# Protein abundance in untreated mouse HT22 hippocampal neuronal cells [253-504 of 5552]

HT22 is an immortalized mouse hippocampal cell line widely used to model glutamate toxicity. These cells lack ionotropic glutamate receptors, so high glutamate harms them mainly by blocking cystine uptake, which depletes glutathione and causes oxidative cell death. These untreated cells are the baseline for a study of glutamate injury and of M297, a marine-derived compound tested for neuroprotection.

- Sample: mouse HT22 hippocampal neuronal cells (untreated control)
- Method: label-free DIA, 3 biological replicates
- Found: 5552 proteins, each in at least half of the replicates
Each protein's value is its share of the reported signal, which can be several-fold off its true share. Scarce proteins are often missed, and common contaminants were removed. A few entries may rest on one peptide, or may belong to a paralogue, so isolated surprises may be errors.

Cavin2 (Caveolae-associated protein 2) [Q63918]: 0.055%; Eef2 (Elongation factor 2) [P58252]: 0.054%; Rpl5 (Large ribosomal subunit protein uL18) [P47962]: 0.054%; Tpm4 (Tropomyosin alpha-4 chain) [Q6IRU2]: 0.054%; Rpl7a (Large ribosomal subunit protein eL8) [P12970]: 0.053%; Sumo2 (Small ubiquitin-related modifier 2) [P61957]: 0.053%; Srsf2 (Serine/arginine-rich splicing factor 2) [Q62093]: 0.053%; Vat1 (Synaptic vesicle membrane protein VAT-1 homolog) [Q62465]: 0.053%; Ddx39b (Spliceosome RNA helicase Ddx39b) [Q9Z1N5]: 0.053%; Fkbp1a (Peptidyl-prolyl cis-trans isomerase FKBP1A) [P26883]: 0.052%; Rab2a (Ras-related protein Rab-2A) [P53994]: 0.052%; Scpep1 (Retinoid-inducible serine carboxypeptidase) [Q920A5]: 0.052%; Hnrnpf (Heterogeneous nuclear ribonucleoprotein F) [Q9Z2X1]: 0.052%; Hadh (Hydroxyacyl-coenzyme A dehydrogenase, mitochondrial) [Q61425]: 0.052%; Dhx9 (ATP-dependent RNA helicase A) [O70133]: 0.052%; Cavin1 (Caveolae-associated protein 1) [O54724]: 0.052%.
Cct3 (T-complex protein 1 subunit gamma) [P80318]: 0.051%; Stmn1 (Stathmin) [P54227]: 0.051%, seen in 2 of 3; Rpl7 (Large ribosomal subunit protein uL30) [P14148]: 0.051%; Nedd4 (E3 ubiquitin-protein ligase NEDD4) [P46935]: 0.051%; Pgrmc1 (Membrane-associated progesterone receptor component 1) [O55022]: 0.051%; Psmb8 (Proteasome subunit beta type-8) [P28063]: 0.051%; Smurf1 (E3 ubiquitin-protein ligase SMURF1) [Q9CUN6]: 0.051%; Cap1 (Adenylyl cyclase-associated protein 1) [P40124]: 0.05%; Mthfd1l (Monofunctional C1-tetrahydrofolate synthase, mitochondrial) [Q3V3R1]: 0.05%; Trmt13 (tRNA:m(4)X modification enzyme TRM13 homolog) [Q8BYH3]: 0.05%; Hadha (Trifunctional enzyme subunit alpha, mitochondrial) [Q8BMS1]: 0.049%; Cox7c (Cytochrome c oxidase subunit 7C, mitochondrial) [P17665]: 0.049%; Paics (Bifunctional phosphoribosylaminoimidazole carboxylase/phosphoribosylaminoimidazole succinocarboxamide synthetase) [Q9DCL9]: 0.049%; Txndc5 (Thioredoxin domain-containing protein 5) [Q91W90]: 0.048%; Pcbp1 (Poly(rC)-binding protein 1) [P60335]: 0.048%; Rpl30 (Large ribosomal subunit protein eL30) [P62889]: 0.048%.
Pafah2 (Platelet-activating factor acetylhydrolase 2, cytoplasmic) [Q8VDG7]: 0.048%; Ahcy (Adenosylhomocysteinase) [P50247]: 0.048%; Rab5a (Ras-related protein Rab-5A) [Q9CQD1]: 0.047%; Snrpd3 (Small nuclear ribonucleoprotein Sm D3) [P62320]: 0.047%; Rac1 (Ras-related C3 botulinum toxin substrate 1) [P63001]: 0.047%; Acot7 (Cytosolic acyl coenzyme A thioester hydrolase) [Q91V12]: 0.047%; Taldo1 (Transaldolase) [Q93092]: 0.047%; Cltc (Clathrin heavy chain 1) [Q68FD5]: 0.046%; Pck2 (Phosphoenolpyruvate carboxykinase [GTP], mitochondrial) [Q8BH04]: 0.046%; Tufm (Elongation factor Tu, mitochondrial) [Q8BFR5]: 0.046%; Tomm40 (Mitochondrial import receptor subunit TOM40 homolog) [Q9QYA2]: 0.046%; Eef1b (Elongation factor 1-beta) [O70251]: 0.046%; Mcm6 (DNA replication licensing factor MCM6) [P97311]: 0.045%; Oat (Ornithine aminotransferase, mitochondrial) [P29758]: 0.045%; Atp1b3 (Sodium/potassium-transporting ATPase subunit beta-3) [P97370]: 0.045%; Asns (Asparagine synthetase [glutamine-hydrolyzing]) [Q61024]: 0.044%.
Rpl10a (Large ribosomal subunit protein uL1) [P53026]: 0.044%; Rbm3 (RNA-binding protein 3) [O89086]: 0.044%; Acadvl (Very long-chain specific acyl-CoA dehydrogenase, mitochondrial) [P50544]: 0.044%; Rps21 (Small ribosomal subunit protein eS21) [Q9CQR2]: 0.044%; Cd81 (CD81 antigen) [P35762]: 0.044%; Mcm5 (DNA replication licensing factor MCM5) [P49718]: 0.044%; Tomm22 (Mitochondrial import receptor subunit TOM22 homolog) [Q9CPQ3]: 0.044%; Eno3 (Beta-enolase) [P21550]: 0.043%; Lonp1 (Lon protease homolog, mitochondrial) [Q8CGK3]: 0.043%; Dstn (Destrin) [Q9R0P5]: 0.043%; Sdha (Succinate dehydrogenase [ubiquinone] flavoprotein subunit, mitochondrial) [Q8K2B3]: 0.043%; Akr1a1 (Aldo-keto reductase family 1 member A1) [Q9JII6]: 0.043%; Rtn4 (Reticulon-4) [Q99P72]: 0.043%; Eci1 (Enoyl-CoA delta isomerase 1, mitochondrial) [P42125]: 0.042%; Uqcrb (Cytochrome b-c1 complex subunit 7) [Q9D855]: 0.042%; Ak2 (Adenylate kinase 2, mitochondrial) [Q9WTP6]: 0.042%.
Rpl23 (Large ribosomal subunit protein uL14) [P62830]: 0.042%; Fdps (Farnesyl pyrophosphate synthase) [Q920E5]: 0.042%; Rps20 (Small ribosomal subunit protein uS10) [P60867]: 0.042%; Rpl26 (Large ribosomal subunit protein uL24) [P61255]: 0.042%; Septin2 (Septin-2) [P42208]: 0.042%; Rbp1 (Retinol-binding protein 1) [Q00915]: 0.041%; Aldh1l2 (Mitochondrial 10-formyltetrahydrofolate dehydrogenase) [Q8K009]: 0.041%; Gaa (Lysosomal alpha-glucosidase) [P70699]: 0.041%; Psma6 (Proteasome subunit alpha type-6) [Q9QUM9]: 0.041%; Uap1l1 (UDP-N-acetylhexosamine pyrophosphorylase-like protein 1) [Q3TW96]: 0.041%; Nap1l1 (Nucleosome assembly protein 1-like 1) [P28656]: 0.041%; Sfpq (Splicing factor, proline- and glutamine-rich) [Q8VIJ6]: 0.041%; St13 (Hsc70-interacting protein) [Q99L47]: 0.041%; Stt3a (Dolichyl-diphosphooligosaccharide--protein glycosyltransferase subunit STT3A) [P46978]: 0.04%; Gdi2 (Rab GDP dissociation inhibitor beta) [Q61598]: 0.04%; Hspa4 (Heat shock 70 kDa protein 4) [Q61316]: 0.04%.
Tmpo (Lamina-associated polypeptide 2, isoforms alpha/zeta) [Q61033]: 0.04%; Prkcsh (Glucosidase 2 subunit beta) [O08795]: 0.04%; Hnrnpc (Heterogeneous nuclear ribonucleoproteins C1/C2) [Q9Z204]: 0.04%; Stoml2 (Stomatin-like protein 2, mitochondrial) [Q99JB2]: 0.04%; Gpd2 (Glycerol-3-phosphate dehydrogenase, mitochondrial) [Q64521]: 0.04%; Mcm2 (DNA replication licensing factor MCM2) [P97310]: 0.04%; Rpl31 (Large ribosomal subunit protein eL31) [P62900]: 0.04%; Acly (ATP-citrate synthase) [Q91V92]: 0.04%; Tmem43 (Transmembrane protein 43) [Q9DBS1]: 0.039%; Tuba3a (Tubulin alpha-3 chain) [P05214]: 0.039%; H2-D1 (H-2 class I histocompatibility antigen, D-B alpha chain) [P01899]: 0.039%; Ssb (Lupus La protein homolog) [P32067]: 0.039%; Vcl (Vinculin) [Q64727]: 0.039%; Anxa4 (Annexin A4) [P97429]: 0.039%; Acadm (Medium-chain specific acyl-CoA dehydrogenase, mitochondrial) [P45952]: 0.039%; Rpl27 (Large ribosomal subunit protein eL27) [P61358]: 0.039%.
Mtch2 (Mitochondrial carrier homolog 2) [Q791V5]: 0.039%; Aars1 (Alanine--tRNA ligase, cytoplasmic) [Q8BGQ7]: 0.039%; Hnrnpl (Heterogeneous nuclear ribonucleoprotein L) [Q8R081]: 0.039%; Srsf3 (Serine/arginine-rich splicing factor 3) [P84104]: 0.039%; Immt (MICOS complex subunit Mic60) [Q8CAQ8]: 0.038%; Acad9 (Complex I assembly factor ACAD9, mitochondrial) [Q8JZN5]: 0.038%; Psma7 (Proteasome subunit alpha type-7) [Q9Z2U0]: 0.038%; Psma4 (Proteasome subunit alpha type-4) [Q9R1P0]: 0.038%; Tubb2a (Tubulin beta-2A chain) [Q7TMM9]: 0.038%; Rnh1 (Ribonuclease inhibitor) [Q91VI7]: 0.038%; Rpl17 (Large ribosomal subunit protein uL22) [Q9CPR4]: 0.037%; Mcm7 (DNA replication licensing factor MCM7) [Q61881]: 0.037%; Atp6v0d1 (V-type proton ATPase subunit d 1) [P51863]: 0.037%; Sfxn3 (Sideroflexin-3) [Q91V61]: 0.037%; Me1 (NADP-dependent malic enzyme) [P06801]: 0.037%; Srsf1 (Serine/arginine-rich splicing factor 1) [Q6PDM2]: 0.037%.
Col1a1 (Collagen alpha-1(I) chain) [P11087]: 0.037%; Rtn3 (Reticulon-3) [Q9ES97]: 0.036%; Lsm3 (U6 snRNA-associated Sm-like protein LSm3) [P62311]: 0.036%; Top2a (DNA topoisomerase 2-alpha) [Q01320]: 0.036%; Msn (Moesin) [P26041]: 0.036%; Ssr4 (Translocon-associated protein subunit delta) [Q62186]: 0.036%; Pmpca (Mitochondrial-processing peptidase subunit alpha) [Q9DC61]: 0.036%; Psma5 (Proteasome subunit alpha type-5) [Q9Z2U1]: 0.036%; Slc25a11 (Mitochondrial 2-oxoglutarate/malate carrier protein) [Q9CR62]: 0.035%; Dpysl3 (Dihydropyrimidinase-related protein 3) [Q62188]: 0.035%; Acp1 (Low molecular weight phosphotyrosine protein phosphatase) [Q9D358]: 0.035%; Trap1 (Heat shock protein 75 kDa, mitochondrial) [Q9CQN1]: 0.035%; Rps10 (Small ribosomal subunit protein eS10) [P63325]: 0.035%; Mybbp1a (Myb-binding protein 1A) [Q7TPV4]: 0.035%; Yars1 (Tyrosine--tRNA ligase, cytoplasmic) [Q91WQ3]: 0.035%; Cox7a2 (Cytochrome c oxidase subunit 7A2, mitochondrial) [P48771]: 0.035%.
Atp5po (ATP synthase peripheral stalk subunit OSCP, mitochondrial) [Q9DB20]: 0.035%; Ptbp1 (Polypyrimidine tract-binding protein 1) [P17225]: 0.035%; Hnrnpm (Heterogeneous nuclear ribonucleoprotein M) [Q9D0E1]: 0.034%; Tardbp (TAR DNA-binding protein 43) [Q921F2]: 0.034%; Cct6a (T-complex protein 1 subunit zeta) [P80317]: 0.034%; Flnc (Filamin-C) [Q8VHX6]: 0.034%; Ddx5 (Probable ATP-dependent RNA helicase DDX5) [Q61656]: 0.034%; Rps25 (Small ribosomal subunit protein eS25) [P62852]: 0.034%; Suclg2 (Succinate--CoA ligase [GDP-forming] subunit beta, mitochondrial) [Q9Z2I8]: 0.034%; Atp5mg (ATP synthase F(0) complex subunit g, mitochondrial) [Q9CPQ8]: 0.034%; Actn4 (Alpha-actinin-4) [P57780]: 0.034%; Dld (Dihydrolipoyl dehydrogenase, mitochondrial) [O08749]: 0.034%; Ctsd (Cathepsin D) [P18242]: 0.034%; Anp32b (Acidic leucine-rich nuclear phosphoprotein 32 family member B) [Q9EST5]: 0.034%; Ndufs1 (NADH-ubiquinone oxidoreductase 75 kDa subunit, mitochondrial) [Q91VD9]: 0.034%; Ppp3ca (Protein phosphatase 3 catalytic subunit alpha) [P63328]: 0.033%.
Rpl23a (Large ribosomal subunit protein uL23) [P62751]: 0.033%; Clic1 (Chloride intracellular channel protein 1) [Q9Z1Q5]: 0.033%; Cnpy2 (Protein canopy homolog 2) [Q9QXT0]: 0.033%; Cdk1 (Cyclin-dependent kinase 1) [P11440]: 0.033%; Eef1d (Elongation factor 1-delta) [P57776]: 0.033%; Cstb (Cystatin-B) [Q62426]: 0.033%; Myo1c (Unconventional myosin-Ic) [Q9WTI7]: 0.033%; Hyou1 (Hypoxia up-regulated protein 1) [Q9JKR6]: 0.033%; Gns (N-acetylglucosamine-6-sulfatase) [Q8BFR4]: 0.033%; B2m (Beta-2-microglobulin) [P01887]: 0.033%; Csnk2a1 (Casein kinase II subunit alpha) [Q60737]: 0.033%; Hsd17b12 (Very-long-chain 3-oxoacyl-CoA reductase) [O70503]: 0.033%; Tgm2 (Protein-glutamine gamma-glutamyltransferase 2) [P21981]: 0.033%; Nutf2 (Nuclear transport factor 2) [P61971]: 0.033%; Col1a2 (Collagen alpha-2(I) chain) [Q01149]: 0.032%; Rps12 (Small ribosomal subunit protein eS12) [P63323]: 0.032%.
Sdhb (Succinate dehydrogenase [ubiquinone] iron-sulfur subunit, mitochondrial) [Q9CQA3]: 0.032%; Nnt (NAD(P) transhydrogenase, mitochondrial) [Q61941]: 0.032%; Dync1h1 (Cytoplasmic dynein 1 heavy chain 1) [Q9JHU4]: 0.032%; Vps35 (Vacuolar protein sorting-associated protein 35) [Q9EQH3]: 0.032%; Ranbp1 (Ran-specific GTPase-activating protein) [P34022]: 0.032%; Ppic (Peptidyl-prolyl cis-trans isomerase C) [P30412]: 0.032%; Lman2 (Vesicular integral-membrane protein VIP36) [Q9DBH5]: 0.032%; Rps7 (Small ribosomal subunit protein eS7) [P62082]: 0.032%; Echs1 (Enoyl-CoA hydratase, mitochondrial) [Q8BH95]: 0.032%; Mcm4 (DNA replication licensing factor MCM4) [P49717]: 0.032%; Park7 (Parkinson disease protein 7 homolog) [Q99LX0]: 0.031%; Lman1 (Protein ERGIC-53) [Q9D0F3]: 0.031%; Psmb5 (Proteasome subunit beta type-5) [O55234]: 0.031%; Sfxn1 (Sideroflexin-1) [Q99JR1]: 0.031%; Dbi (Acyl-CoA-binding protein) [P31786]: 0.031%; Snrpd2 (Small nuclear ribonucleoprotein Sm D2) [P62317]: 0.031%.
Ctsb (Cathepsin B) [P10605]: 0.031%; Ogdh (2-oxoglutarate dehydrogenase complex component E1) [Q60597]: 0.031%; Atic (Bifunctional purine biosynthesis protein ATIC) [Q9CWJ9]: 0.031%; Tars1 (Threonine--tRNA ligase 1, cytoplasmic) [Q9D0R2]: 0.031%; Fus (RNA-binding protein FUS) [P56959]: 0.031%; Ube2n (Ubiquitin-conjugating enzyme E2 N) [P61089]: 0.031%; Rad23b (UV excision repair protein RAD23 homolog B) [P54728]: 0.031%; Fkbp9 (Peptidyl-prolyl cis-trans isomerase FKBP9) [Q9Z247]: 0.031%; Pitrm1 (Presequence protease, mitochondrial) [Q8K411]: 0.031%; Ppp2ca (Serine/threonine-protein phosphatase 2A catalytic subunit alpha isoform) [P63330]: 0.031%; Acat2 (Acetyl-CoA acetyltransferase, cytosolic) [Q8CAY6]: 0.031%; Decr1 (2,4-dienoyl-CoA reductase [(3E)-enoyl-CoA-producing], mitochondrial) [Q9CQ62]: 0.03%; Psma1 (Proteasome subunit alpha type-1) [Q9R1P4]: 0.03%; Rplp1 (Large ribosomal subunit protein P1) [P47955]: 0.03%; Pa2g4 (Proliferation-associated protein 2G4) [P50580]: 0.03%; Gstm2 (Glutathione S-transferase Mu 2) [P15626]: 0.03%.
Bsg (Basigin) [P18572]: 0.03%; Ube2v2 (Ubiquitin-conjugating enzyme E2 variant 2) [Q9D2M8]: 0.03%; Cct7 (T-complex protein 1 subunit eta) [P80313]: 0.03%; Syap1 (Synapse-associated protein 1) [Q9D5V6]: 0.03%; Flnb (Filamin-B) [Q80X90]: 0.03%; Stmn2 (Stathmin-2) [P55821]: 0.03%; Uqcrfs1 (Cytochrome b-c1 complex subunit Rieske, mitochondrial) [Q9CR68]: 0.03%; Sptbn1 (Spectrin beta chain, non-erythrocytic 1) [Q62261]: 0.03%; Ppp1cc (Serine/threonine-protein phosphatase PP1-gamma catalytic subunit) [P63087]: 0.03%; Khsrp (Far upstream element-binding protein 2) [Q3U0V1]: 0.03%; Spr (Sepiapterin reductase) [Q64105]: 0.03%; Sars1 (Serine--tRNA ligase, cytoplasmic) [P26638]: 0.03%; Psmb3 (Proteasome subunit beta type-3) [Q9R1P1]: 0.03%; Iqgap1 (Ras GTPase-activating-like protein IQGAP1) [Q9JKF1]: 0.03%; Rap1b (Ras-related protein Rap-1b) [Q99JI6]: 0.029%; Gnai3 (Guanine nucleotide-binding protein G(i) subunit alpha-3) [Q9DC51]: 0.029%.
Elavl1 (ELAV-like protein 1) [P70372]: 0.029%; Lmnb1 (Lamin-B1) [P14733]: 0.029%; Ergic1 (Endoplasmic reticulum-Golgi intermediate compartment protein 1) [Q9DC16]: 0.029%; Cisd1 (CDGSH iron-sulfur domain-containing protein 1) [Q91WS0]: 0.029%; Dpysl2 (Dihydropyrimidinase-related protein 2) [O08553]: 0.029%; Uggt1 (UDP-glucose:glycoprotein glucosyltransferase 1) [Q6P5E4]: 0.029%; Prmt1 (Protein arginine N-methyltransferase 1) [Q9JIF0]: 0.029%; Rab18 (Ras-related protein Rab-18) [P35293]: 0.028%; Anp32e (Acidic leucine-rich nuclear phosphoprotein 32 family member E) [P97822]: 0.028%; Ywhah (14-3-3 protein eta) [P68510]: 0.028%; Akr1b7 (Aldo-keto reductase family 1 member B7) [P21300]: 0.028%; Myof (Myoferlin) [Q69ZN7]: 0.028%; Psmd12 (26S proteasome non-ATPase regulatory subunit 12) [Q9D8W5]: 0.028%; Eif4a3 (Eukaryotic initiation factor 4A-III) [Q91VC3]: 0.028%; Sdcbp (Syntenin-1) [O08992]: 0.028%; Psmc3 (26S proteasome regulatory subunit 6A) [O88685]: 0.028%.
Hnrnph2 (Heterogeneous nuclear ribonucleoprotein H2) [P70333]: 0.028%; Lrpprc (Leucine-rich PPR motif-containing protein, mitochondrial) [Q6PB66]: 0.028%; Aqp1 (Aquaporin-1) [Q02013]: 0.028%; Txndc12 (Thioredoxin domain-containing protein 12) [Q9CQU0]: 0.028%; Atl3 (Atlastin-3) [Q91YH5]: 0.028%; Ugdh (UDP-glucose 6-dehydrogenase) [O70475]: 0.028%; Eloc (Elongin-C) [P83940]: 0.028%; Acsf2 (Medium-chain acyl-CoA ligase ACSF2, mitochondrial) [Q8VCW8]: 0.028%; Prep (Prolyl endopeptidase) [Q9QUR6]: 0.028%; Psmb1 (Proteasome subunit beta type-1) [O09061]: 0.028%; Snd1 (Staphylococcal nuclease domain-containing protein 1) [Q78PY7]: 0.027%; Psip1 (PC4 and SFRS1-interacting protein) [Q99JF8]: 0.027%; Copb1 (Coatomer subunit beta) [Q9JIF7]: 0.027%; Ddx3x (ATP-dependent RNA helicase DDX3X) [Q62167]: 0.027%; Lrrc59 (Leucine-rich repeat-containing protein 59) [Q922Q8]: 0.027%; U2af2 (Splicing factor U2AF 65 kDa subunit) [P26369]: 0.027%.
Srm (Spermidine synthase) [Q64674]: 0.027%; Tuba1c (Tubulin alpha-1C chain) [P68373]: 0.027%; Otub1 (Ubiquitin thioesterase OTUB1) [Q7TQI3]: 0.027%; Ppp2r1a (Serine/threonine-protein phosphatase 2A 65 kDa regulatory subunit A alpha isoform) [Q76MZ3]: 0.027%; Gars1 (Glycine--tRNA ligase) [Q9CZD3]: 0.027%; Elob (Elongin-B) [P62869]: 0.027%; Hic2 (Hypermethylated in cancer 2 protein) [Q9JLZ6]: 0.027%; Atp5f1d (ATP synthase F(1) complex subunit delta, mitochondrial) [Q9D3D9]: 0.027%; Fasn (Fatty acid synthase) [P19096]: 0.026%; Dars1 (Aspartate--tRNA ligase, cytoplasmic) [Q922B2]: 0.026%; Tra2b (Transformer-2 protein homolog beta) [P62996]: 0.026%; Myg1 (MYG1 exonuclease) [Q9JK81]: 0.026%.